Chlorocebus sabaeus A0A0D9RKR3 (Large ribosomal subunit protein uL29m)

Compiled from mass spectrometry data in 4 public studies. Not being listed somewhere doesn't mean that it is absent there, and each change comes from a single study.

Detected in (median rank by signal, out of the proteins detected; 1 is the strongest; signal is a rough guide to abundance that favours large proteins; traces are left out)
- COS-7 cells — #2100 of 7900 (1 study)
- Vero E6 cells — #1900 of 5100 (2 studies, 1600 to 2200)
- Vero E6 cells (Chlorocebus sabaeus with Severe acute respiratory syndrome coronavirus 2) — #1900 of 4400 (3 studies, 1700 to 2100)